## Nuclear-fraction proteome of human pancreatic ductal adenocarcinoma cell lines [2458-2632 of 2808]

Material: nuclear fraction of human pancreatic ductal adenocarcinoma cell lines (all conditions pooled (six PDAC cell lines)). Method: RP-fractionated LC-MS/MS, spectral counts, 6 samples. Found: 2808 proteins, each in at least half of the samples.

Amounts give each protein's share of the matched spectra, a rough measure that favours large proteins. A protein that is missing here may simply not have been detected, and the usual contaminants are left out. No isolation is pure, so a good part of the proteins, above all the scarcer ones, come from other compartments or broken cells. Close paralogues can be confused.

| rank | gene | name | amount (ppm) | seen in | annotated in |
| --- | --- | --- | --- | --- | --- |
| 2458 | USP10 | Ubiquitin carboxyl-terminal hydrolase 10 | 22 | 3/6 | cytoplasm and nucleus |
| 2459 | USP14 | Ubiquitin carboxyl-terminal hydrolase 14 | 22 | 3/6 | cytoplasm and cell membrane |
| 2460 | ADAM17 | Disintegrin and metalloproteinase domain-containing protein 17 | 22 | 3/6 | cell membrane |
| 2461 | CTSA | Lysosomal protective protein | 22 | 3/6 | lysosome |
| 2462 | PLXNA1 | Plexin-A1 | 22 | 3/6 | cell membrane |
| 2463 | P4HA1 | Prolyl 4-hydroxylase subunit alpha-1 | 22 | 4/6 | endoplasmic reticulum |
| 2464 | NUP153 | Nuclear pore complex protein Nup153 | 22 | 3/6 | nucleus and nuclear pore complex |
| 2465 | SIN3B | Paired amphipathic helix protein Sin3b | 22 | 3/6 | nucleus |
| 2466 | GGCX | Vitamin K-dependent gamma-carboxylase | 21 | 3/6 | endoplasmic reticulum |
| 2467 | KSR1 | Kinase suppressor of Ras 1 | 21 | 3/6 | cytoplasm and membrane |
| 2468 | MMUT | Methylmalonyl-CoA mutase, mitochondrial | 21 | 3/6 | mitochondrion and cytoplasm |
| 2469 | AK3 | GTP:AMP phosphotransferase AK3, mitochondrial | 21 | 3/6 | mitochondrion |
| 2470 | PHAX | Phosphorylated adapter RNA export protein | 21 | 3/6 | nucleus and nucleoplasm |
| 2471 | SACM1L | Phosphatidylinositol-3-phosphatase SAC1 | 21 | 3/6 | endoplasmic reticulum and Golgi |
| 2472 | SUZ12 | Polycomb protein SUZ12 | 21 | 3/6 | nucleus |
| 2473 | PRIM2 | DNA primase large subunit | 21 | 3/6 |  |
| 2474 | HARS2 | Histidine--tRNA ligase, mitochondrial | 21 | 3/6 | mitochondrion |
| 2475 | DGKA | Diacylglycerol kinase alpha | 21 | 3/6 | cytoplasm and cytosol |
| 2476 | SPIN3 | Spindlin-3 | 21 | 4/6 |  |
| 2477 | ZBTB7A | Zinc finger and BTB domain-containing protein 7A | 21 | 4/6 | nucleus |
| 2478 | CYP27A1 | Sterol 26-hydroxylase, mitochondrial | 21 | 4/6 | mitochondrion |
| 2479 | SCYL2 | SCY1-like protein 2 | 21 | 4/6 | cytoplasmic vesicle and clathrin-coated vesicle |
| 2480 | TGOLN2 | Trans-Golgi network integral membrane protein 2 | 21 | 4/6 | cell membrane and Golgi |
| 2481 | SMG1 | Serine/threonine-protein kinase SMG1 | 21 | 5/6 | nucleus and cytoplasm |
| 2482 | INTS13 | Integrator complex subunit 13 | 21 | 4/6 | nucleus and cytoplasm |
| 2483 | VEZT | Vezatin | 21 | 4/6 | cell membrane and cell projection |
| 2484 | NDUFAF1 | Complex I intermediate-associated protein 30, mitochondrial | 21 | 4/6 | mitochondrion |
| 2485 | CCNA2 | Cyclin-A2 | 21 | 4/6 | nucleus and cytoplasm |
| 2486 | FXR2 | RNA-binding protein FXR2 | 20 | 3/6 | cytoplasm and cytoplasmic ribonucleoprotein granule |
| 2487 | ANXA7 | Annexin A7 | 20 | 6/6 |  |
| 2488 | RAB9A | Ras-related protein Rab-9A | 20 | 5/6 | cell membrane and endoplasmic reticulum |
| 2489 | PUS7 | Pseudouridylate synthase 7 homolog | 20 | 4/6 | nucleus |
| 2490 | TFAP4 | Transcription factor AP-4 | 20 | 4/6 | nucleus |
| 2491 | TNS3 | Tensin-3 | 20 | 4/6 | cell junction and focal adhesion |
| 2492 | ALG9 | Alpha-1,2-mannosyltransferase ALG9 | 20 | 5/6 | endoplasmic reticulum |
| 2493 | ZNF622 | Cytoplasmic 60S subunit biogenesis factor ZNF622 | 20 | 3/6 | cytoplasm and nucleus |
| 2494 | FHOD1 | FH1/FH2 domain-containing protein 1 | 20 | 3/6 | cytoplasm and cytoskeleton |
| 2495 | TMEM201 | Transmembrane protein 201 | 20 | 3/6 | nucleus and cytoplasm |
| 2496 | ARID4B | AT-rich interactive domain-containing protein 4B | 20 | 3/6 | nucleus and cytoplasm |
| 2497 | TSPAN15 | Tetraspanin-15 | 20 | 4/6 | cell membrane and late endosome membrane |
| 2498 | COG8 | Conserved oligomeric Golgi complex subunit 8 | 20 | 4/6 | Golgi |
| 2499 | CC2D1A | Coiled-coil and C2 domain-containing protein 1A | 20 | 4/6 | cytoplasm and nucleus |
| 2500 | RBM7 | RNA-binding protein 7 | 20 | 3/6 | nucleus and nucleoplasm |
| 2501 | RREB1 | Ras-responsive element-binding protein 1 | 20 | 3/6 | nucleus |
| 2502 | MPV17L2 | Mpv17-like protein 2 | 20 | 3/6 | membrane and mitochondrion |
| 2503 | HMGCL | Hydroxymethylglutaryl-CoA lyase, mitochondrial | 19 | 4/6 | mitochondrion and peroxisome |
| 2504 | TMSB10 | Thymosin beta-10 | 19 | 3/6 | cytoplasm and cytoskeleton |
| 2505 | ALCAM | CD166 antigen | 19 | 3/6 | cell membrane and cell projection |
| 2506 | CAMK2D | Calcium/calmodulin-dependent protein kinase type II subunit delta | 19 | 3/6 | cell membrane and sarcolemma |
| 2507 | CCDC97 | Coiled-coil domain-containing protein 97 | 19 | 4/6 | nucleus |
| 2508 | UBTD1 | Ubiquitin domain-containing protein 1 | 19 | 4/6 |  |
| 2509 | VAC14 | Protein VAC14 homolog | 19 | 4/6 | endosome membrane and microsome membrane |
| 2510 | PDCD4 | Programmed cell death protein 4 | 19 | 3/6 | nucleus and cytoplasm |
| 2511 | ENDOD1 | Endonuclease domain-containing 1 protein | 19 | 4/6 | secreted |
| 2512 | LETMD1 | LETM1 domain-containing protein 1 | 19 | 4/6 | mitochondrion and nucleus |
| 2513 | GPX8 | Probable glutathione peroxidase 8 | 19 | 3/6 | membrane |
| 2514 | CEP55 | Centrosomal protein of 55 kDa | 19 | 3/6 | cytoplasm and cytoskeleton |
| 2515 | CANT1 | Soluble calcium-activated nucleotidase 1 | 19 | 3/6 | endoplasmic reticulum and Golgi |
| 2516 | DCTN1 | Dynactin subunit 1 | 19 | 3/6 | cytoplasm and cytoskeleton |
| 2517 | SLC27A4 | Long-chain fatty acid transport protein 4 | 19 | 3/6 | endoplasmic reticulum |
| 2518 | NDUFAF6 | NADH dehydrogenase (ubiquinone) complex I, assembly factor 6 | 19 | 4/6 | mitochondrion and cytoplasm |
| 2519 | PAIP1 | Polyadenylate-binding protein-interacting protein 1 | 19 | 4/6 | cytoplasm |
| 2520 | LRATD2 | Protein LRATD2 | 19 | 4/6 |  |
| 2521 | APOBEC3C | DNA dC->dU-editing enzyme APOBEC-3C | 19 | 4/6 | nucleus and cytoplasm |
| 2522 | INTS6 | Integrator complex subunit 6 | 19 | 4/6 | nucleus and chromosome |
| 2523 | NAA40 | N-alpha-acetyltransferase 40 | 19 | 4/6 | cytoplasm and nucleus |
| 2524 | PPIL3 | Peptidyl-prolyl cis-trans isomerase-like 3 | 19 | 3/6 |  |
| 2525 | PFDN1 | Prefoldin subunit 1 | 19 | 3/6 |  |
| 2526 | AP3B1 | AP-3 complex subunit beta-1 | 19 | 3/6 | cytoplasmic vesicle and clathrin-coated vesicle membrane |
| 2527 | SOD2 | Superoxide dismutase [Mn], mitochondrial | 19 | 3/6 | mitochondrion |
| 2528 | ARL3 | ADP-ribosylation factor-like protein 3 | 19 | 3/6 | Golgi and cytoplasm |
| 2529 | COL6A5 | Collagen alpha-5(VI) chain | 19 | 3/6 | secreted and extracellular space |
| 2530 | FADS2 | Acyl-CoA 6-desaturase | 19 | 3/6 | endoplasmic reticulum |
| 2531 | PPIL4 | Peptidyl-prolyl cis-trans isomerase-like 4 | 19 | 4/6 | nucleus |
| 2532 | NME2P1 | Putative nucleoside diphosphate kinase | 19 | 4/6 |  |
| 2533 | TEX264 | Testis-expressed protein 264 | 19 | 3/6 | endoplasmic reticulum and cytoplasmic vesicle |
| 2534 | PACSIN3 | Protein kinase C and casein kinase substrate in neurons protein 3 | 19 | 3/6 | cytoplasm and cell membrane |
| 2535 | ZC3H15 | Zinc finger CCCH domain-containing protein 15 | 19 | 3/6 | cytoplasm and nucleus |
| 2536 | FUT8 | Alpha-(1,6)-fucosyltransferase | 19 | 4/6 | Golgi |
| 2537 | ELF2 | ETS-related transcription factor Elf-2 | 19 | 4/6 | nucleus |
| 2538 | DNAAF5 | Dynein axonemal assembly factor 5 | 19 | 3/6 | cytoplasm and dynein axonemal particle |
| 2539 | CHORDC1 | Cysteine and histidine-rich domain-containing protein 1 | 19 | 3/6 |  |
| 2540 | IFIT1 | Antiviral innate immune response effector IFIT1 | 19 | 4/6 | cytoplasm |
| 2541 | ALKBH5 | RNA demethylase ALKBH5 | 19 | 4/6 | nucleus |
| 2542 | PMF1 | Polyamine-modulated factor 1 | 19 | 4/6 | nucleus and chromosome |
| 2543 | ING5 | Inhibitor of growth protein 5 | 18 | 3/6 | nucleus and chromosome |
| 2544 | FAT1 | Protocadherin Fat 1 | 18 | 3/6 | cell membrane and nucleus |
| 2545 | KIF22 | Kinesin-like protein KIF22 | 18 | 3/6 | nucleus and cytoplasm |
| 2546 | GYG1 | Glycogenin-1 | 18 | 3/6 | cytoplasm and nucleus |
| 2547 | GFUS | GDP-L-fucose synthase | 18 | 4/6 |  |
| 2548 | MPZL2 | Myelin protein zero-like protein 2 | 18 | 4/6 | membrane |
| 2549 | MUC5AC | Mucin-5AC | 18 | 4/6 | secreted |
| 2550 | NSMCE2 | E3 SUMO-protein ligase NSE2 | 18 | 4/6 | nucleus and chromosome |
| 2551 | PHF1 | PHD finger protein 1 | 18 | 4/6 | nucleus and cytoplasm |
| 2552 | SYF2 | Pre-mRNA-splicing factor SYF2 | 18 | 4/6 | nucleus |
| 2553 | NDUFS5 | NADH dehydrogenase [ubiquinone] iron-sulfur protein 5 | 18 | 3/6 | mitochondrion |
| 2554 | ISY1 | Pre-mRNA-splicing factor ISY1 homolog | 18 | 3/6 | nucleus |
| 2555 | SLC35A4 | SLC35A4 upstream open reading frame protein | 18 | 3/6 | mitochondrion |
| 2556 | MTRES1 | Mitochondrial transcription rescue factor 1 | 18 | 3/6 | mitochondrion |
| 2557 | MAOA | Amine oxidase [flavin-containing] A | 18 | 3/6 | mitochondrion |
| 2558 | GULP1 | PTB domain-containing engulfment adapter protein 1 | 18 | 3/6 | cytoplasm |
| 2559 | CGN | Cingulin | 18 | 3/6 | cell junction and tight junction |
| 2560 | CDYL | Chromodomain Y-like protein | 18 | 3/6 | nucleus and chromosome |
| 2561 | XPC | DNA repair protein complementing XP-C cells | 18 | 3/6 | nucleus and chromosome |
| 2562 | SDCBP2 | Syntenin-2 | 18 | 3/6 | cytoplasm and nucleus |
| 2563 | NDUFC2 | NADH dehydrogenase [ubiquinone] 1 subunit C2 | 18 | 3/6 | mitochondrion |
| 2564 | ALDH9A1 | 4-trimethylaminobutyraldehyde dehydrogenase | 18 | 3/6 | cytoplasm and cytosol |
| 2565 | MTA1 | Metastasis-associated protein MTA1 | 18 | 3/6 | nucleus and cytoplasm |
| 2566 | ISG20 | Interferon-stimulated gene 20 kDa protein | 18 | 3/6 | nucleus and nucleolus |
| 2567 | RRP8 | Ribosomal RNA-processing protein 8 | 18 | 3/6 | nucleus and nucleolus |
| 2568 | GBE1 | 1,4-alpha-glucan-branching enzyme | 17 | 4/6 |  |
| 2569 | PLBD1 | Phospholipase B-like 1 | 17 | 3/6 | lysosome |
| 2570 | S100A4 | Protein S100-A4 | 17 | 3/6 | secreted and nucleus |
| 2571 | ANXA8 | Annexin A8 | 17 | 3/6 |  |
| 2572 | ITSN2 | Intersectin-2 | 17 | 3/6 | cytoplasm |
| 2573 | BIRC5 | Baculoviral IAP repeat-containing protein 5 | 17 | 4/6 | cytoplasm and nucleus |
| 2574 | PALS2 | Protein PALS2 | 17 | 4/6 | membrane |
| 2575 | NME3 | Nucleoside diphosphate kinase 3 | 17 | 3/6 | mitochondrion and cytoplasm |
| 2576 | GCDH | Isoform of Q92947, Glutaryl-CoA dehydrogenase, mitochondrial | 17 | 4/6 |  |
| 2577 | HDHD5 | Haloacid dehalogenase-like hydrolase domain-containing 5 | 17 | 4/6 |  |
| 2578 | UBAP2L | Ubiquitin-associated protein 2-like | 17 | 4/6 | nucleus and chromosome |
| 2579 | CNOT1 | CCR4-NOT transcription complex subunit 1 | 17 | 3/6 | cytoplasm and p-body |
| 2580 | PPHLN1 | Periphilin-1 | 17 | 3/6 | nucleus and cytoplasm |
| 2581 | RBMS1 | RNA-binding motif, single-stranded-interacting protein 1 | 17 | 3/6 | nucleus |
| 2582 | SUMO1 | Small ubiquitin-related modifier 1 | 17 | 3/6 | nucleus and cytoplasm |
| 2583 | NDUFC2-KCTD14 | NADH dehydrogenase [ubiquinone] 1 subunit C2, isoform 2 | 17 | 3/6 | mitochondrion |
| 2584 | GSPT1 | Eukaryotic peptide chain release factor GTP-binding subunit ERF3A | 17 | 3/6 |  |
| 2585 | OSBP | Oxysterol-binding protein 1 | 17 | 3/6 | cytoplasm and cytosol |
| 2586 | PRDX4 | Peroxiredoxin-4 | 17 | 3/6 | cytoplasm and endoplasmic reticulum |
| 2587 | TELO2 | Telomere length regulation protein TEL2 homolog | 17 | 3/6 | cytoplasm and membrane |
| 2588 | BAG3 | BAG family molecular chaperone regulator 3 | 17 | 3/6 | nucleus and cytoplasm |
| 2589 | APOBEC3A | DNA dC->dU-editing enzyme APOBEC-3A | 17 | 3/6 | nucleus and cytoplasm |
| 2590 | ADPGK | Isoform of Q9BRR6, ADP-dependent glucokinase | 17 | 3/6 |  |
| 2591 | SLC25A10 | Mitochondrial dicarboxylate carrier | 17 | 3/6 | mitochondrion |
| 2592 | MKI67 | Proliferation marker protein Ki-67 | 17 | 3/6 | chromosome and nucleus |
| 2593 | PPP4R2 | Serine/threonine-protein phosphatase 4 regulatory subunit 2 | 17 | 3/6 | cytoplasm and cytoskeleton |
| 2594 | COPS8 | COP9 signalosome complex subunit 8 | 17 | 3/6 | cytoplasm and nucleus |
| 2595 | MAFK | Transcription factor MafK | 17 | 3/6 | nucleus |
| 2596 | NIBAN1 | Protein Niban 1 | 17 | 3/6 | cytoplasm and membrane |
| 2597 | BCAP29 | B-cell receptor-associated protein 29 | 17 | 4/6 | endoplasmic reticulum |
| 2598 | RPP25 | Ribonuclease P protein subunit p25 | 16 | 3/6 | nucleus and nucleolus |
| 2599 | CMTM6 | CKLF-like MARVEL transmembrane domain-containing protein 6 | 16 | 3/6 | cell membrane and early endosome membrane |
| 2600 | TRIM59 | Tripartite motif-containing protein 59 | 16 | 3/6 | endoplasmic reticulum |
| 2601 | HGS | Hepatocyte growth factor-regulated tyrosine kinase substrate | 16 | 3/6 | cytoplasm and early endosome membrane |
| 2602 | NCOR2 | Nuclear receptor corepressor 2 | 16 | 3/6 | nucleus |
| 2603 | PAWR | PRKC apoptosis WT1 regulator protein | 16 | 3/6 | cytoplasm and nucleus |
| 2604 | BRI3BP | BRI3-binding protein | 16 | 4/6 | mitochondrion |
| 2605 | NAGLU | Alpha-N-acetylglucosaminidase | 16 | 4/6 | lysosome |
| 2606 | RABL3 | Rab-like protein 3 | 16 | 4/6 |  |
| 2607 | POTEF | POTE ankyrin domain family member F | 16 | 4/6 | cytoplasm and cell cortex |
| 2608 | PAPSS1 | Bifunctional 3'-phosphoadenosine 5'-phosphosulfate synthase 1 | 16 | 4/6 |  |
| 2609 | CENPX | Centromere protein X | 16 | 4/6 | nucleus and chromosome |
| 2610 | STRN | Striatin | 16 | 3/6 | cytoplasm and membrane |
| 2611 | TXNDC15 | Thioredoxin domain-containing protein 15 | 16 | 3/6 | cell projection and cilium membrane |
| 2612 | SLC25A32 | Solute carrier family 25 member 32 | 16 | 3/6 | mitochondrion |
| 2613 | LSG1 | Large subunit GTPase 1 homolog | 16 | 3/6 | cytoplasm and endoplasmic reticulum |
| 2614 | SMN1 | Survival motor neuron protein | 16 | 3/6 | nucleus and gem |
| 2615 | CLMN | Calmin | 16 | 3/6 | membrane |
| 2616 | MED7 | Mediator of RNA polymerase II transcription subunit 7 | 16 | 3/6 | nucleus |
| 2617 | TADA3 | Transcriptional adapter 3 | 16 | 3/6 | nucleus |
| 2618 | PFN2 | Profilin-2 | 15 | 3/6 | cytoplasm and cytoskeleton |
| 2619 | GEMIN5 | Gem-associated protein 5 | 15 | 4/6 | nucleus and nucleoplasm |
| 2620 | CRKL | Crk-like protein | 15 | 4/6 |  |
| 2621 | RRAS | Ras-related protein R-Ras | 15 | 4/6 | cell membrane |
| 2622 | PXMP4 | Peroxisomal membrane protein 4 | 15 | 4/6 | peroxisome |
| 2623 | PDCD2L | Programmed cell death protein 2-like | 15 | 3/6 |  |
| 2624 | TRIP4 | Activating signal cointegrator 1 | 15 | 3/6 | nucleus and cytoplasm |
| 2625 | FOXF1 | Forkhead box protein F1 | 15 | 3/6 | nucleus |
| 2626 | TPD52 | Tumor protein D52 | 15 | 3/6 |  |
| 2627 | CMSS1 | Protein CMSS1 | 15 | 3/6 |  |
| 2628 | AIMP2 | Isoform of Q13155, Aminoacyl tRNA synthase complex-interacting multifunctional protein 2 | 15 | 4/6 |  |
| 2629 | PPM1G | Protein phosphatase 1G | 15 | 4/6 | cytoplasm and membrane |
| 2630 | WIPF1 | Isoform of O43516, WAS/WASL-interacting protein family member 1 | 15 | 4/6 |  |
| 2631 | ALDH16A1 | Aldehyde dehydrogenase family 16 member A1 | 15 | 4/6 |  |
| 2632 | LIG1 | DNA ligase 1 | 15 | 4/6 | nucleus |